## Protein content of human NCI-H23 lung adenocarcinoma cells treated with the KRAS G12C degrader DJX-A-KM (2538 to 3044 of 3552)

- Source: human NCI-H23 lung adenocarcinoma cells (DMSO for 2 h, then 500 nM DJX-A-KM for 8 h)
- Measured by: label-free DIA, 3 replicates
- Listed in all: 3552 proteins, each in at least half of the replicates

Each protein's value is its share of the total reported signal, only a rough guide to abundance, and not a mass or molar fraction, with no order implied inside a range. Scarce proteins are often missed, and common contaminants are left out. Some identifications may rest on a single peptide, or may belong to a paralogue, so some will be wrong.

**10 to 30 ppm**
- AACS
- AAGAB
- ABCD3
- ABHD16A
- ABT1
- ACAA1
- ACBD3
- ACTR5
- ACYP1
- ADD1
- AFF4
- AFG2B
- AGPAT5
- AIDA
- AKT1S1
- ANAPC1
- ANAPC7
- ANKLE2
- ANKRD39
- AP2A2
- AP3S1
- APOBEC3D/APOBEC3B
- APOO
- ARFGAP2
- ARFGEF2
- ARHGEF7
- ARL1
- ARL6IP6
- ARPP19
- ATP2C1
- ATP6AP1
- ATP6V0A1
- ATP6V1D
- AUH
- AURKAIP1
- AVL9
- BABAM2
- BAG2
- BAZ1B
- BAZ2A
- BICD2
- BPIFB1
- BRCC3
- BRD2
- BRD8
- BROX
- BTAF1
- C19orf25
- C1orf122
- C1orf174
- C9orf78
- CA8
- CACTIN
- CAMK2B/CAMK2G/CAMK2D
- CAP2
- CARM1
- CAT
- CBL
- CBLL1
- CBR3
- CCDC22
- CCDC51
- CCDC59
- CCDC88A
- CCNB2
- CCNK
- CD59
- CDC23
- CDK4
- CDK7
- CDKN2AIPNL
- CEBPB
- CFAP298
- CGGBP1
- CHAMP1
- CHD1L
- CHD6/CHD9/CHD1/…
- CHEK1
- CHMP7
- CIAO2A
- CKS2
- CLP1
- CNPY3
- COA6
- COASY
- COMMD1
- COMMD4
- COMMD9
- COX19
- CPSF2
- CPSF4
- CRLF3
- CRTAP
- CSNK2A2
- CTDP1
- CTSA
- CUL2
- CUL5
- CUSTOS
- CWC27
- CWF19L1
- CYB5A
- CYB5B
- CYB5R2
- DAXX
- DCAF7
- DCP1A
- DCTN4
- DCTN5
- DCXR
- DDB2
- DDI1
- DDX24
- DDX41
- DDX50
- DECR1
- DHODH
- DHX29
- DIDO1
- DNAJC10
- DNAJC13
- DNMBP
- DPH1
- DRG2
- DSG2
- DUS2
- DYNC1LI2
- DYNC2I2
- ECE1
- EDC3
- EEF1AKMT4
- EHD4
- EIF1AD
- EIF2B2
- EIF2B4
- ELOA
- ELP2
- EMC4
- ENO3
- EPS15L1
- ERAP1
- ERGIC2
- EXOC1
- EXOSC8
- EZH2
- F11R
- FAHD2A
- FAM120A
- FAM83D
- FASTKD5
- FBXL18
- FLOT2
- FNTA
- FTO
- FUNDC2
- GAA
- GABPA
- GADD45GIP1
- GALE
- GAMT
- GATD1
- GCA
- GCLC
- GEMIN2
- GGA1
- GHDC
- GID8
- GINS3
- GINS4
- GLMN
- GLYR1
- GMPPA
- GNAI2
- GNL3L
- GPD1/GPD1L
- GPRIN3
- GTF2E1
- GTF3C1
- GTF3C5
- GTPBP1
- GTPBP10
- GTSE1
- GXYLT1
- HACD3
- HACL1
- HBS1L
- HDHD5
- HINT3
- HLA-B/HLA-E
- HPDL
- HSD17B12
- HSDL2
- HSF2/HSF1
- HSPA7/HSPA6
- IAH1
- IDE
- IDI1
- IFI30
- IKBKG
- INF2
- INPPL1
- INTS1
- INTS3
- IRF2BP1
- ISCU
- ITGA3
- ITGA5
- ITGAE
- ITGAV
- IVD
- KANK2
- KATNAL1/KATNA1
- KHDC4
- KIF20A
- KIF3A
- KNSTRN
- KPNA1
- KTI12
- KYAT3
- LAGE3
- LAMTOR3
- LANCL2
- LCMT1
- LEMD3
- LEO1
- LIG3
- LPP
- LTV1
- LYRM4
- MAD1L1
- MAIP1
- MAP1S
- MAP2K4
- MAP3K20
- MAP7D3
- MARK2
- MARS2
- MAX
- MDP1
- MEAK7
- MED15
- MED20
- MED27
- MEF2D
- MFAP1
- MFN2
- MIPEP
- MMP3
- MOB4
- MON2
- MRPL16
- MRPL22
- MRPL27
- MRPL44
- MRPL46
- MRPL55
- MRPS11
- MRPS12
- MRPS17
- MRPS25
- MRPS26
- MRPS30
- MSRA
- MTIF2
- MYADM
- MYEF2
- MZT2B/MZT2A
- NABP2
- NACC1
- NBN
- NCBP3
- NCDN
- NCK2/NCK1
- NCSTN
- NDC80
- NDUFA2
- NDUFB2
- NDUFB3
- NDUFB4
- NDUFB7
- NDUFS5
- NDUFS8
- NECAP1
- NELFA
- NELFB
- NEU1
- NFIC
- NIPBL
- NOB1
- NOP9
- NRF1
- NSUN4
- NTPCR
- NUBP2
- NUP160
- NUP188
- ORC2
- OSBP
- OSBPL9
- P3H1
- PALLD/MYPN
- PALM2AKAP2
- PANK4
- PAPSS1
- PCID2
- PDIA5
- PDRG1
- PDS5B
- PDXDC1
- PDXP
- PEX3
- PEX5
- PHF3
- PHIP
- PHPT1
- PICALM
- PIGT
- PIK3R4
- PIR
- PKN2
- PLBD2
- PLCG1
- PLIN2
- PLP2
- PLRG1
- PLS1
- POGZ
- POLA2
- POLD3
- POLR1H
- POLR2G
- POP1
- POP7
- POTEJ/POTEE/POTEF/…
- PPHLN1
- PPID
- PPP1R11
- PPP1R2/PPP1R2B
- PPP1R8
- PPP4R2
- PPP4R3B
- PRCC
- PREPL
- PRIM1
- PRIM2
- PRKAG1
- PRKCA
- PRNP
- PRP4K
- PRPF18
- PSIP1
- PTBP3
- PTGES
- PTPN23
- PTRHD1
- PURA
- PYCARD
- PYGO2
- PYM1
- RAB23
- RABEPK
- RABL3
- RAF1/ARAF/BRAF
- RARS2
- RB1
- RBM12B
- RBM38/RBM24
- RCN2
- RCOR1
- RDH14
- REEP5
- RELB
- REXO4
- RGPD4/RGPD3
- RHOG
- RHOT2
- RICTOR
- RIN1
- RIPK1
- RMND1
- RNASEH1
- RNASEH2C
- RNF214
- RNF7
- RNGTT
- RPP14
- RPP40
- RPRD1A
- RRP8
- RSBN1
- RSRC2
- RUFY1
- RWDD1
- SAMD1
- SBNO1/SBNO2
- SCAF8
- SCAMP1
- SCYL2
- SDAD1
- SDCBP
- SDF4
- SDSL
- SEC11A
- SH3GLB1
- SHCBP1
- SIN3A
- SLC25A34
- SLC27A4
- SLC35B2
- SLC39A14
- SLC4A1AP
- SLC7A5
- SLX9
- SMAD2
- SMARCD2
- SMYD5
- SNRNP27
- SNTB2
- SNUPN
- SOD2
- SPATS2L
- SPC24
- SPOUT1
- SPPL2A
- SPRYD4
- SRA1
- SRP19
- SRSF4
- STAG2
- STAM2
- STEEP1
- STT3B
- STX10
- STX18
- STX5
- STXBP1
- SUGP2
- SUMF2
- SURF6
- SUZ12
- SYAP1
- SYNJ2BP
- TAX1BP3
- TBCE
- TBL1X/TBL1XR1/TBL1Y
- TCAF1
- TDP2
- TELO2
- TERF2IP
- TEX10
- TEX264
- TFCP2L1/TFCP2
- TFPI2
- THOC5
- THOC7
- TIMM17A
- TIMM9
- TLE3
- TM9SF4
- TMEM126A
- TMSB4X
- TMX2
- TNS1/TNS3/TNS2
- TOP2B
- TOR1AIP2
- TP53RK
- TPBG
- TPRKB
- TRAFD1
- TRAPPC4
- TRIM26
- TRIM47
- TRMT1
- TRMT5
- TSG101
- TSSC4
- TTC27
- TUBGCP2
- UBAP2
- UBE4B
- UBR5
- UBXN4
- UNC119B/UNC119
- UPF2
- UPF3B
- USP36
- USP8
- UTP11
- VMA12
- VMP1
- VPS45
- WAC
- WDR33
- WDR4
- WDR6
- WDR75
- WTAP
- YRDC
- YTHDC1
- YY1
- ZBTB7A
- ZC3H14
- ZC3H18
- ZC3HAV1
- ZNF384
- ZNF579
- ZW10